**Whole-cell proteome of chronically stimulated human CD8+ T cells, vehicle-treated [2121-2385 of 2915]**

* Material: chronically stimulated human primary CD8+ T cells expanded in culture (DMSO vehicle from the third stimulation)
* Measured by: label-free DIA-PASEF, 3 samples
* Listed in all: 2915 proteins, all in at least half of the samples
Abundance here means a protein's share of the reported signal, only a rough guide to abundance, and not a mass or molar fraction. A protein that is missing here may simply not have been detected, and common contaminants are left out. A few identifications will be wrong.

symbol	protein	share (ppm)
MAPK8	Mitogen-activated protein kinase 8	60
GID8	Glucose-induced degradation protein 8 homolog	60
CCDC88B	Coiled-coil domain-containing protein 88B	60
EIF1	Eukaryotic translation initiation factor 1	60
NDUFA4	Cytochrome c oxidase subunit NDUFA4	60
CD3D	T-cell surface glycoprotein CD3 delta chain	60
GET4	Golgi to ER traffic protein 4 homolog	60
ROCK1	Rho-associated protein kinase 1	59
DCTN3	Dynactin subunit 3	59
RABIF	Guanine nucleotide exchange factor MSS4	59
NELFB	Negative elongation factor B	59
SEPTIN2	Septin-2	59
LGALS7	Galectin-7	59
HTRA2	Serine protease HTRA2, mitochondrial	59
PTGES2	Prostaglandin E synthase 2	59
EXOSC4	Exosome complex component RRP41	59
ZNF85	Zinc finger protein 85	59
KTN1	Kinectin	59
GTF2F2	General transcription factor IIF subunit 2	59
CWF19L1	CWF19-like protein 1	59
MRPS27	Small ribosomal subunit protein mS27	59
RAB33A	Ras-related protein Rab-33A	59
GIMAP5	GTPase IMAP family member 5	59
GPALPP1	GPALPP motifs-containing protein 1	59
LYPLA2	Acyl-protein thioesterase 2	59
EMC3	ER membrane protein complex subunit 3	59
PARP4	Protein mono-ADP-ribosyltransferase PARP4	59
LRRC8C	Volume-regulated anion channel subunit LRRC8C	59
NADSYN1	Glutamine-dependent NAD(+) synthetase	58
CYP20A1	Cytochrome P450 20A1	58
TBCD	Tubulin-specific chaperone D	58
MMS19	MMS19 nucleotide excision repair protein homolog	58
RRP15	RRP15-like protein	58
MRPL41	Large ribosomal subunit protein mL41	58
HSPA14	Heat shock 70 kDa protein 14	58
CPSF4	Cleavage and polyadenylation specificity factor subunit 4	58
DNAJB1	DnaJ homolog subfamily B member 1	58
MSMO1	Methylsterol monooxygenase 1	58
AQR	RNA helicase aquarius	58
CTR9	RNA polymerase-associated protein CTR9 homolog	58
TMBIM6	Bax inhibitor 1	58
SEH1L	Nucleoporin SEH1	58
RABGAP1L	Rab GTPase-activating protein 1-like	58
ZNF622	Cytoplasmic 60S subunit biogenesis factor ZNF622	58
TARS2	Threonine--tRNA ligase, mitochondrial	57
MRPS9	Small ribosomal subunit protein uS9m	57
CYCS	Cytochrome c	57
ACOX1	Peroxisomal acyl-coenzyme A oxidase 1	57
SYMPK	Symplekin	57
B4GALT1	Beta-1,4-galactosyltransferase 1	57
GIMAP7	GTPase IMAP family member 7	57
NOP16	Nucleolar protein 16	57
THOC3	THO complex subunit 3	57
LSS	Lanosterol synthase	57
KCTD5	BTB/POZ domain-containing protein KCTD5	57
PDS5A	Sister chromatid cohesion protein PDS5 homolog A	57
AKAP17A	A-kinase anchor protein 17A	57
ILVBL	2-hydroxyacyl-CoA lyase 2	57
SLC25A13	Electrogenic aspartate/glutamate antiporter SLC25A13, mitochondrial	57
UBR5	E3 ubiquitin-protein ligase UBR5	57
STAM	Signal transducing adapter molecule 1	57
NLN	Neurolysin, mitochondrial	57
SYNE3	Nesprin-3	57
PIGS	GPI-anchor transamidase component PIGS	57
GNE	Bifunctional UDP-N-acetylglucosamine 2-epimerase/N-acetylmannosamine kinase	57
FHOD1	FH1/FH2 domain-containing protein 1	57
YME1L1	ATP-dependent zinc metalloprotease YME1L1	57
PALS2	Protein PALS2	57
NDUFAF7	Protein arginine methyltransferase NDUFAF7, mitochondrial	57
NCLN	BOS complex subunit NCLN	57
UBAP2	Ubiquitin-associated protein 2	57
DYNC1LI2	Cytoplasmic dynein 1 light intermediate chain 2	57
SLC27A2	Long-chain fatty acid transport protein 2	57
QKI	KH domain-containing RNA-binding protein QKI	57
ABCB7	Iron-sulfur clusters transporter ABCB7, mitochondrial	57
SPAG9	C-Jun-amino-terminal kinase-interacting protein 4	57
TRAPPC1	Trafficking protein particle complex subunit 1	56
DSTN	Destrin	56
ETFDH	Electron transfer flavoprotein-ubiquinone oxidoreductase, mitochondrial	56
EDC3	Enhancer of mRNA-decapping protein 3	56
AGPS	Alkyldihydroxyacetonephosphate synthase, peroxisomal	56
SPRYD4	SPRY domain-containing protein 4	56
DHX38	Pre-mRNA-splicing factor ATP-dependent RNA helicase PRP16	56
AKAP8L	A-kinase anchor protein 8-like	56
CASP4	Caspase-4	56
UTP15	U3 small nucleolar RNA-associated protein 15 homolog	56
UPP1	Uridine phosphorylase 1	56
CTDP1	RNA polymerase II subunit A C-terminal domain phosphatase	56
NDUFA8	NADH dehydrogenase [ubiquinone] 1 alpha subcomplex subunit 8	56
SNX9	Sorting nexin-9	56
TRAPPC4	Trafficking protein particle complex subunit 4	56
TCOF1	Treacle protein	56
UCK2	Uridine-cytidine kinase 2	56
FYN	Tyrosine-protein kinase Fyn	56
LYPLAL1	Lysophospholipase-like protein 1	56
C3	Complement C3	56
URB1	Nucleolar pre-ribosomal-associated protein 1	56
NFS1	Cysteine desulfurase	56
CZIB	CXXC motif containing zinc binding protein	56
TACC3	Transforming acidic coiled-coil-containing protein 3	56
TBL3	Transducin beta-like protein 3	56
ASF1B	Histone chaperone ASF1B	55
SNX27	Sorting nexin-27	55
KIF3A	Kinesin-like protein KIF3A	55
PCM1	Pericentriolar material 1 protein	55
PRKAG1	5'-AMP-activated protein kinase subunit gamma-1	55
THOC2	THO complex subunit 2	55
MIX23	Protein MIX23	55
GGA1	ADP-ribosylation factor-binding protein GGA1	55
RDX	Radixin	55
CPT2	Carnitine O-palmitoyltransferase 2, mitochondrial	55
LRRC57	Leucine-rich repeat-containing protein 57	55
IKBKG	NF-kappa-B essential modulator	55
SIPA1	Signal-induced proliferation-associated protein 1	55
AGL	Glycogen debranching enzyme	55
MESD	LRP chaperone MESD	55
PCYT1A	Choline-phosphate cytidylyltransferase A	55
GINS3	DNA replication complex GINS protein PSF3	55
SLC30A7	Zinc transporter 7	55
THOC1	THO complex subunit 1	55
PPP1R8	Nuclear inhibitor of protein phosphatase 1	55
EIF2B3	Translation initiation factor eIF2B subunit gamma	55
TIMMDC1	Complex I assembly factor TIMMDC1, mitochondrial	55
PNPO	Pyridoxine-5'-phosphate oxidase	55
PPP1R2	Protein phosphatase inhibitor 2	54
MT-ND5	NADH-ubiquinone oxidoreductase chain 5	54
TBC1D10C	Carabin	54
PTPRA	Receptor-type tyrosine-protein phosphatase alpha	54
RPL7L1	Ribosomal protein uL30-like	54
ARHGAP30	Rho GTPase-activating protein 30	54
NISCH	Nischarin	54
ZC3H15	Zinc finger CCCH domain-containing protein 15	54
OSBPL11	Oxysterol-binding protein-related protein 11	54
CYBC1	Cytochrome b-245 chaperone 1	54
GTF2E1	General transcription factor IIE subunit 1	54
COLGALT1	Procollagen galactosyltransferase 1	54
PDXK	Pyridoxal kinase	54
ACADSB	Short/branched chain specific acyl-CoA dehydrogenase, mitochondrial	54
ANKZF1	tRNA endonuclease ANKZF1	54
ACBD3	Golgi resident protein GCP60	54
TRADD	Tumor necrosis factor receptor type 1-associated DEATH domain protein	54
TPRKB	EKC/KEOPS complex subunit TPRKB	54
RNF114	E3 ubiquitin-protein ligase RNF114	54
PCCB	Propionyl-CoA carboxylase beta chain, mitochondrial	54
CLASP1	CLIP-associating protein 1	54
GLRX5	Glutaredoxin-related protein 5, mitochondrial	54
TBCB	Tubulin-folding cofactor B	54
MRPS25	Small ribosomal subunit protein mS25	54
DYNC1LI1	Cytoplasmic dynein 1 light intermediate chain 1	54
WNK1	Serine/threonine-protein kinase WNK1	54
TRAF3IP3	TRAF3-interacting JNK-activating modulator	54
STXBP3	Syntaxin-binding protein 3	53
PRKAA1	5'-AMP-activated protein kinase catalytic subunit alpha-1	53
SHCBP1	SHC SH2 domain-binding protein 1	53
SERPINB8	Serpin B8	53
VTA1	Vacuolar protein sorting-associated protein VTA1 homolog	53
STAG2	Cohesin subunit SA-2	53
CARMIL2	Capping protein, Arp2/3 and myosin-I linker protein 2	53
MTHFS	5-formyltetrahydrofolate cyclo-ligase	53
FHIP2A	FHF complex subunit HOOK interacting protein 2A	53
SLC4A1AP	Kanadaptin	53
ETS1	Protein C-ets-1	53
ARG2	Arginase-2, mitochondrial	53
SH3BGRL	Adapter SH3BGRL	53
L2HGDH	L-2-hydroxyglutarate dehydrogenase, mitochondrial	53
WASF2	Actin-binding protein WASF2	53
MPST	3-mercaptopyruvate sulfurtransferase	53
CASP6	Caspase-6	52
GLG1	Golgi apparatus protein 1	52
USP11	Ubiquitin carboxyl-terminal hydrolase 11	52
ACAP2	Arf-GAP with coiled-coil, ANK repeat and PH domain-containing protein 2	52
FN3KRP	Ketosamine-3-kinase	52
SNW1	SNW domain-containing protein 1	52
IKZF1	DNA-binding protein Ikaros	52
CST7	Cystatin-F	52
RBM25	RNA-binding protein 25	52
ALDH6A1	Methylmalonate-semialdehyde/malonate-semialdehyde dehydrogenase [acylating], mitochondrial	52
CNPY3	Protein canopy homolog 3	52
CD226	CD226 antigen	52
PREX1	Phosphatidylinositol 3,4,5-trisphosphate-dependent Rac exchanger 1 protein	52
ARFGEF1	Brefeldin A-inhibited guanine nucleotide-exchange protein 1	52
OTULIN	Ubiquitin thioesterase otulin	52
DHX30	ATP-dependent RNA helicase DHX30	52
PGM3	Phosphoacetylglucosamine mutase	52
CDK5RAP3	CDK5 regulatory subunit-associated protein 3	52
TRB	T cell receptor beta chain MC.7.G5	52
DCUN1D1	DCN1-like protein 1	52
ARPC1A	Actin-related protein 2/3 complex subunit 1A	52
MAPKAPK2	MAP kinase-activated protein kinase 2	51
SIT1	Signaling threshold-regulating transmembrane adapter 1	51
TMX2	Thioredoxin-related transmembrane protein 2	51
PRPSAP1	Phosphoribosyl pyrophosphate synthase-associated protein 1	51
GEMIN4	Gem-associated protein 4	51
SLC5A3	Sodium/myo-inositol cotransporter	51
SPG21	Maspardin	51
ABCF3	ATP-binding cassette sub-family F member 3	51
MRPL4	Large ribosomal subunit protein uL4m	51
NCDN	Neurochondrin	51
SLC25A10	Mitochondrial dicarboxylate carrier	51
NAAA	N-acylethanolamine-hydrolyzing acid amidase	51
SMC3	Structural maintenance of chromosomes protein 3	51
FAM50A	Protein FAM50A	51
PDXP	Chronophin	51
UBE2E1	Ubiquitin-conjugating enzyme E2 E1	51
RHBDD2	Rhomboid domain-containing protein 2	51
PIK3CD	Phosphatidylinositol 4,5-bisphosphate 3-kinase catalytic subunit delta isoform	51
ITGA5	Integrin alpha-5	51
ATG4B	Cysteine protease ATG4B	50
PIGK	GPI-anchor transamidase	50
QRICH1	Transcriptional regulator QRICH1	50
PSD4	PH and SEC7 domain-containing protein 4	50
JPT1	Jupiter microtubule associated homolog 1	50
CHCHD4	Mitochondrial intermembrane space import and assembly protein 40	50
UROD	Uroporphyrinogen decarboxylase	50
PLP2	Proteolipid protein 2	50
MRPS22	Small ribosomal subunit protein mS22	50
PRKCD	Protein kinase C delta type	50
ARSB	Arylsulfatase B	50
CD37	Leukocyte antigen CD37	50
POLR2E	DNA-directed RNA polymerases I, II, and III subunit RPABC1	50
EHD4	EH domain-containing protein 4	50
STUB1	E3 ubiquitin-protein ligase CHIP	49
SMARCA4	SWI/SNF-related matrix-associated actin-dependent regulator of chromatin subfamily A member 4	49
AP2A2	AP-2 complex subunit alpha-2	49
STX5	Syntaxin-5	49
MTMR6	Phosphatidylinositol-3,5-bisphosphate 3-phosphatase MTMR6	49
ACSS1	Acetyl-coenzyme A synthetase 2-like, mitochondrial	49
TBL2	Transducin beta-like protein 2	49
TUBG1	Tubulin gamma-1 chain	49
SDHC	Succinate dehydrogenase cytochrome b560 subunit, mitochondrial	49
RPS6KA1	Ribosomal protein S6 kinase alpha-1	49
APOBR	Apolipoprotein B receptor	49
WDR55	WD repeat-containing protein 55	49
TAB1	TGF-beta-activated kinase 1 and MAP3K7-binding protein 1	49
RTF1	RNA polymerase-associated protein RTF1 homolog	49
TUBGCP2	Gamma-tubulin complex component 2	49
CLTA	Clathrin light chain A	49
DNAJB4	DnaJ homolog subfamily B member 4	49
LRCH1	Leucine-rich repeat and calponin homology domain-containing protein 1	49
RAB9A	Ras-related protein Rab-9A	49
RANBP9	Ran-binding protein 9	49
CD84	SLAM family member 5	49
EXOSC1	Exosome complex component CSL4	49
ARMC6	Armadillo repeat-containing protein 6	49
TEX10	Testis-expressed protein 10	49
KPNA1	Importin subunit alpha-5	49
PHPT1	14 kDa phosphohistidine phosphatase	49
THOC6	THO complex subunit 6	49
NT5C2	Cytosolic purine 5'-nucleotidase	49
MRPS15	Small ribosomal subunit protein uS15m	48
HLA-F	HLA class I histocompatibility antigen, alpha chain F	48
MPC2	Mitochondrial pyruvate carrier 2	48
TMX4	Thioredoxin-related transmembrane protein 4	48
PSME3IP1	PSME3-interacting protein	48
CDKAL1	Threonylcarbamoyladenosine tRNA methylthiotransferase	48
GIT1	ARF GTPase-activating protein GIT1	48
HOOK3	Protein Hook homolog 3	48
F11R	Junctional adhesion molecule A	48
RNASEH2B	Ribonuclease H2 subunit B	48
MED23	Mediator of RNA polymerase II transcription subunit 23	48
CBX1	Chromobox protein homolog 1	48
PRCP	Lysosomal Pro-X carboxypeptidase	48
CIP2A	Protein CIP2A	48
CHRAC1	Chromatin accessibility complex protein 1	48
GUK1	Guanylate kinase	48